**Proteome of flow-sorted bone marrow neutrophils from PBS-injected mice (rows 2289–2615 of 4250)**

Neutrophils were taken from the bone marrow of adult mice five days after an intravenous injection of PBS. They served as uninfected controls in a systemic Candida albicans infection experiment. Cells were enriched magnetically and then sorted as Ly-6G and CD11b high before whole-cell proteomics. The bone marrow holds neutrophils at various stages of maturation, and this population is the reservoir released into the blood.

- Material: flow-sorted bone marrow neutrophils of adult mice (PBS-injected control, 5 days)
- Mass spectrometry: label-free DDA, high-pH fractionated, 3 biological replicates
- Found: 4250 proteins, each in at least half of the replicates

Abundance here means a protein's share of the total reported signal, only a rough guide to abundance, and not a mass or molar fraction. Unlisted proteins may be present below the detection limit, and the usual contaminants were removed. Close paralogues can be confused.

Scamp3 [O35609]: 28 ppm; Ivd [Q9JHI5]: 28 ppm; Hagh [Q99KB8]: 28 ppm; Dmap1 [Q9JI44]: 28 ppm; Papss1 [Q60967]: 28 ppm; Lmtk2 [Q3TYD6]: 28 ppm; Tubgcp2 [Q921G8]: 28 ppm; Wipi1 [Q8R3E3]: 28 ppm; Dnajb1 [Q9QYJ3]: 28 ppm; Vps33a [Q9D2N9]: 28 ppm; Fbll1 [Q80WS3]: 28 ppm, detected in 2 of 3; Rab24 [P35290]: 28 ppm; Galnt2 [Q6PB93]: 28 ppm; Tinagl1 [Q99JR5]: 28 ppm; Acsl4 [Q9QUJ7]: 28 ppm; Pla2g7 [Q60963]: 28 ppm; Khnyn [Q80U38]: 28 ppm; Zc3h15 [Q3TIV5]: 28 ppm; Agap2 [Q3UHD9]: 28 ppm.
Fgd4 [Q91ZT5]: 28 ppm; Mtpn [P62774]: 28 ppm; Cnpy2 [Q9QXT0]: 28 ppm; Nup50 [Q9JIH2]: 28 ppm; Myadm [O35682]: 28 ppm; Ufd1 [P70362]: 28 ppm; Tradd [Q3U0V2]: 28 ppm; Arl11 [Q6P3A9]: 28 ppm; Actr1b [Q8R5C5]: 27 ppm; Ddx39a [Q8VDW0]: 27 ppm; Pde12 [Q3TIU4]: 27 ppm; Urod [P70697]: 27 ppm; Spg21 [Q9CQC8]: 27 ppm; Pafah2 [Q8VDG7]: 27 ppm; Septin2 [P42208]: 27 ppm; Tmco1 [Q921L3]: 27 ppm; Cdv3 [Q4VAA2]: 27 ppm; Blvrb [Q923D2]: 27 ppm; Cwc22 [Q8C5N3]: 27 ppm.
Chmp1a [Q921W0]: 27 ppm; Uba3 [Q8C878]: 27 ppm; Plp2 [Q9R1Q7]: 27 ppm, detected in 2 of 3; Vps39 [Q8R5L3]: 27 ppm; Abcb10 [Q9JI39]: 27 ppm; Qki [Q9QYS9]: 27 ppm; Sec24b [Q80ZX0]: 27 ppm; Akna [Q80VW7]: 27 ppm; Rnaseh2a [Q9CWY8]: 27 ppm; Ppp1r12c [Q3UMT1]: 27 ppm; Hmbs [P22907]: 27 ppm; Ltn1 [Q6A009]: 27 ppm; Phactr2 [F7D4H5]: 27 ppm; Csnk2a2 [O54833]: 27 ppm; Paxbp1 [P58501]: 27 ppm; Acadsb [Q9DBL1]: 27 ppm; Golph3 [Q9CRA5]: 27 ppm; H2-K1 [P01901]: 27 ppm; Asrgl1 [Q8C0M9]: 27 ppm.
Trappc9 [Q3U0M1]: 27 ppm; Dmxl2 [Q8BPN8]: 27 ppm; Unc45a [Q99KD5]: 27 ppm; Ccz1 [Q8C1Y8]: 27 ppm; Lrpap1 [P55302]: 27 ppm; Tle3 [Q08122]: 27 ppm; Hbs1l [Q69ZS7]: 27 ppm; Polr2h [Q923G2]: 27 ppm; Xrn1 [P97789]: 27 ppm; Ppme1 [Q8BVQ5]: 27 ppm; Gvin1 [Q80SU7]: 27 ppm; Babam2 [Q8K3W0]: 27 ppm; Pnpla7 [A2AJ88]: 27 ppm; Bag1 [Q60739]: 27 ppm; Fam50a [Q9WV03]: 27 ppm; Hba [P01942]: 26 ppm; Enoph1 [Q8BGB7]: 26 ppm; Rab9a [Q9R0M6]: 26 ppm; Zc3h4 [Q6ZPZ3]: 26 ppm.
Prorsd1 [Q9D820]: 26 ppm; Rnf31 [Q924T7]: 26 ppm; Slc30a7 [Q9JKN1]: 26 ppm; Eif2b2 [Q99LD9]: 26 ppm; Adnp [Q9Z103]: 26 ppm; Ercc6l [Q8BHK9]: 26 ppm; Vps11 [Q91W86]: 26 ppm; Ncoa5 [Q91W39]: 26 ppm; Sh3bp2 [Q06649]: 26 ppm; Mideas [E9Q2I4]: 26 ppm; Map7d1 [A2AJI0]: 26 ppm; Mtco1 [P00397]: 26 ppm; Prkra [Q9WTX2]: 26 ppm; Nln [Q91YP2]: 26 ppm; Pbxip1 [Q3TVI8]: 26 ppm; IntS13 [Q8QZV7]: 26 ppm; Uba5 [Q8VE47]: 26 ppm; Pzp [Q61838]: 26 ppm; Idh3g [P70404]: 26 ppm.
Trip11 [E9Q512]: 26 ppm; Ncbp3 [Q8BZR9]: 26 ppm; Nsd3 [Q6P2L6]: 26 ppm; Igbp1 [Q61249]: 26 ppm; Trappc10 [Q3TLI0]: 26 ppm; Trabd [Q99JY4]: 26 ppm; Eif2b3 [B1AUN3]: 26 ppm; Rab5a [Q9CQD1]: 26 ppm; Tmem214 [Q8BM55]: 26 ppm; Ddx41 [Q91VN6]: 25 ppm; Pck2 [Q8BH04]: 25 ppm; Srsf9 [Q9D0B0]: 25 ppm; Man2c1 [Q91W89]: 25 ppm; Mogat2 [Q80W94]: 25 ppm; Ankrd28 [Q505D1]: 25 ppm; Wdr44 [Q6NVE8]: 25 ppm; Dop1b [Q3UHQ6]: 25 ppm; Myo1d [Q5SYD0]: 25 ppm; Pdcd6 [P12815]: 25 ppm.
Ints4 [Q8CIM8]: 25 ppm; Lxn [P70202]: 25 ppm; Ppat [Q8CIH9]: 25 ppm; Fgg [Q8VCM7]: 25 ppm; N4bp1 [Q6A037]: 25 ppm; Stag1 [Q9D3E6]: 25 ppm; Degs1 [O09005]: 25 ppm; Thoc1 [Q8R3N6]: 25 ppm; Skp1 [Q9WTX5]: 25 ppm; Atg4b [Q8BGE6]: 25 ppm; Rabggta [Q9JHK4]: 25 ppm; Cstb [Q62426]: 25 ppm; Denr [Q9CQJ6]: 25 ppm; Wbp2 [P97765]: 25 ppm; Clec4a [Q9QZ15]: 25 ppm; Usp19 [Q3UJD6]: 25 ppm; Psmd8 [Q9CX56]: 25 ppm; Nbas [E9Q411]: 25 ppm; Heatr5b [Q8C547]: 25 ppm.
Eef2k [O08796]: 25 ppm; Shoc2 [O88520]: 25 ppm; Cyp4f3 [Q99N16]: 25 ppm; Snrpb/Snrpn [P27048]: 25 ppm; Tyms [P07607]: 25 ppm; Maea [Q4VC33]: 25 ppm; Ppm1m [Q8BU27]: 25 ppm; Odf2 [A3KGV1]: 25 ppm; Tmed4 [Q8R1V4]: 25 ppm; Pcid2 [Q8BFV2]: 25 ppm; Gatd3 [Q9D172]: 25 ppm; Arf4 [P61750]: 25 ppm, detected in 2 of 3; Cyth1 [Q9QX11]: 25 ppm; Thumpd1 [Q99J36]: 25 ppm; Mcmbp [Q8R3C0]: 25 ppm; Marf1 [Q8BJ34]: 24 ppm; Csnk1a1 [Q8BK63]: 24 ppm; Ube4a [E9Q735]: 24 ppm; Ndufa10 [Q99LC3]: 24 ppm.
Ube2z [Q3UE37]: 24 ppm; Psph [Q99LS3]: 24 ppm; Ppox [P51175]: 24 ppm; Anks1a [P59672]: 24 ppm; Slc25a20 [Q9Z2Z6]: 24 ppm; Suclg1 [Q9WUM5]: 24 ppm; Ctsa [P16675]: 24 ppm; Cr1l [Q64735]: 24 ppm; Psen1 [P49769]: 24 ppm; Nipsnap2 [O55126]: 24 ppm; Edf1 [Q9JMG1]: 24 ppm; Cdipt [Q8VDP6]: 24 ppm; Ints7 [Q7TQK1]: 24 ppm; Trappc3 [O55013]: 24 ppm; Bcl2l13 [P59017]: 24 ppm; Cyb5r1 [Q9DB73]: 24 ppm; Map3k3 [Q61084]: 24 ppm; Micu1 [Q8VCX5]: 24 ppm; Serpine2 [Q07235]: 24 ppm.
Pofut1 [Q91ZW2]: 24 ppm; Lig3 [P97386]: 24 ppm; Vps53 [Q8CCB4]: 24 ppm; Ppt1 [O88531]: 24 ppm; Ifi204 [P0DOV2]: 24 ppm; Fam32a [Q9CR80]: 24 ppm; Q9D937 (Uncharacterized protein C11orf98 homolog): 24 ppm; Orai1 [Q8BWG9]: 23 ppm; Prpf38a [Q4FK66]: 23 ppm; Ngly1 [Q9JI78]: 23 ppm; Mia2 [Q91ZV0]: 23 ppm; Ssbp1 [Q9CYR0]: 23 ppm; Taf6 [Q62311]: 23 ppm; Upf2 [A2AT37]: 23 ppm; Rbm26 [Q6NZN0]: 23 ppm; Ntpcr [Q9CQA9]: 23 ppm; Cd37 [Q61470]: 23 ppm; Atad1 [Q9D5T0]: 23 ppm; Wdr11 [Q8K1X1]: 23 ppm.
Arf6 [P62331]: 23 ppm; Nat2 [P50295]: 23 ppm; Oga [Q9EQQ9]: 23 ppm; Rhot2 [Q8JZN7]: 23 ppm; Atg5 [Q99J83]: 23 ppm; Thumpd3 [P97770]: 23 ppm; Glul [P15105]: 23 ppm; Tor4a [Q8BH02]: 23 ppm; Hspe1 [Q64433]: 23 ppm; Ctdsp1 [P58466]: 23 ppm; Slc25a10 [Q9QZD8]: 23 ppm; Tubgcp3 [P58854]: 23 ppm; Tmem165 [P52875]: 23 ppm; Usp8 [Q80U87]: 23 ppm; Ctnnbl1 [Q9CWL8]: 23 ppm; Tcp11l2 [Q8K1H7]: 23 ppm; Setd3 [Q91WC0]: 23 ppm; Aaas [P58742]: 23 ppm; Cnbp [P53996]: 23 ppm.
Cyb5a [P56395]: 23 ppm; Comt [O88587]: 23 ppm; Ppp2r5e [Q61151]: 23 ppm; Pik3c3 [Q6PF93]: 23 ppm; Ufl1 [Q8CCJ3]: 23 ppm; Srpk1 [O70551]: 23 ppm; Rmc1 [Q8VC42]: 23 ppm; Rer1 [Q9CQU3]: 23 ppm, detected in 2 of 3; Ldlrap1 [Q8C142]: 23 ppm; Vps33b [P59016]: 23 ppm; Atp5pd [Q9DCX2]: 23 ppm; Runx1 [Q03347]: 23 ppm; Rnf114 [Q9ET26]: 23 ppm; Kpna3 [O35344]: 22 ppm; Pon2 [Q62086]: 22 ppm; Rasal3 [Q8C2K5]: 22 ppm; Abhd5 [Q9DBL9]: 22 ppm; Wdr77 [Q99J09]: 22 ppm; Get4 [Q9D1H7]: 22 ppm.
Stx4 [P70452]: 22 ppm; Pym1 [Q8CHP5]: 22 ppm; Rps29 [P62274]: 22 ppm; Slc35e1 [Q8CD26]: 22 ppm; Nedd1 [P33215]: 22 ppm; Vps41 [Q5KU39]: 22 ppm; Plod1 [Q9R0E2]: 22 ppm; Creld2 [Q9CYA0]: 22 ppm; Cst3 [P21460]: 22 ppm; Mob3a [Q8BSU7]: 22 ppm; Gne [Q91WG8]: 22 ppm; Clasp2 [Q8BRT1]: 22 ppm; Il1rap [Q61730]: 22 ppm; St3gal5 [O88829]: 22 ppm; Arid4a [F8VPQ2]: 22 ppm; Cgas [Q8C6L5]: 22 ppm; Oas1a [P11928]: 22 ppm; Tbl2 [Q9R099]: 22 ppm; Ilkap [Q8R0F6]: 22 ppm.
Scrn2 [Q8VCA8]: 22 ppm; Rb1 [P13405]: 22 ppm; Pum2 [Q80U58]: 22 ppm; Vps51 [Q3UVL4]: 22 ppm; Dhx16 [G3X8X0]: 22 ppm; Tsfm [Q9CZR8]: 22 ppm; Rprd2 [Q6NXI6]: 22 ppm; Gabarap/Gabarapl1 [Q9DCD6]: 22 ppm; Tfg [Q9Z1A1]: 22 ppm; Timm44 [O35857]: 22 ppm; Mvk [Q9R008]: 22 ppm, detected in 2 of 3; Arid2 [E9Q7E2]: 21 ppm; Slain2 [Q8CI08]: 21 ppm; Timp2 [P25785]: 21 ppm; Mtor [Q9JLN9]: 21 ppm; Max [P28574]: 21 ppm; Ppip5k2 [Q6ZQB6]: 21 ppm; Nelfcd [Q922L6]: 21 ppm; Rnf25 [Q9QZR0]: 21 ppm.
Fcsk [Q7TMC8]: 21 ppm; Mpdu1 [Q9R0Q9]: 21 ppm; Edc3 [Q8K2D3]: 21 ppm; Ppp1r8 [Q8R3G1]: 21 ppm; Hectd4 [E9Q2E4]: 21 ppm; Dffa [O54786]: 21 ppm; Phpt1 [Q9DAK9]: 21 ppm; Erbin [Q80TH2]: 21 ppm; Pak1 [O88643]: 21 ppm; Prkar2a [P12367]: 21 ppm; Pts [Q9R1Z7]: 21 ppm; Ubxn1 [Q922Y1]: 21 ppm; Ccdc25 [Q78PG9]: 21 ppm; Cant1 [Q8VCF1]: 21 ppm; Ppm1h [Q3UYC0]: 21 ppm; Lrrc40 [Q9CRC8]: 21 ppm; Hnmt [Q91VF2]: 21 ppm; Psme4 [Q5SSW2]: 21 ppm; Cbr1 [P48758]: 21 ppm.
Eif2b1 [Q99LC8]: 21 ppm; Morf4l1 [P60762]: 21 ppm; Xpo5 [Q924C1]: 21 ppm; Sos2 [Q02384]: 21 ppm; Cactin [Q9CS00]: 21 ppm; Aifm2 [Q8BUE4]: 21 ppm; Ublcp1 [Q8BGR9]: 21 ppm; Rwdd1 [Q9CQK7]: 21 ppm; Wdr33 [Q8K4P0]: 21 ppm; Lman2l [P59481]: 21 ppm; Cstf2 [Q8BIQ5]: 21 ppm; Alg2 [Q9DBE8]: 21 ppm; Stim2 [P83093]: 21 ppm; Nelfe [P19426]: 21 ppm; Vps18 [Q8R307]: 21 ppm; Npl [Q9DCJ9]: 21 ppm; Plekhg3 [Q4VAC9]: 21 ppm; Mppe1 [Q80XL7]: 21 ppm; Dpp8 [Q80YA7]: 21 ppm.
Ppil2 [Q9D787]: 21 ppm; Eif2ak2 [Q03963]: 21 ppm; B4galt1 [P15535]: 21 ppm; Eif1 [P48024]: 21 ppm; Trim16 [Q99PP9]: 21 ppm; Ep400 [Q8CHI8]: 20 ppm; Map3k20 [Q9ESL4]: 20 ppm; Dennd5a [Q6PAL8]: 20 ppm; Gcc1 [Q9D4H2]: 20 ppm; Ttc38 [A3KMP2]: 20 ppm; Pex5 [O09012]: 20 ppm; Mafg [O54790]: 20 ppm; Trappc2l [Q9JME7]: 20 ppm; Slu7 [Q8BHJ9]: 20 ppm; Mocs3 [A2BDX3]: 20 ppm; Hnrnph3 [D3YWT1]: 20 ppm; Lancl1 [O89112]: 20 ppm; Ythdf3 [Q8BYK6]: 20 ppm; Mfap1b/Mfap1a [C0HKD9]: 20 ppm.
Csgalnact2 [Q8C1F4]: 20 ppm; Pqbp1 [Q91VJ5]: 20 ppm; Kif1b [Q60575]: 20 ppm; Hgsnat [Q3UDW8]: 20 ppm.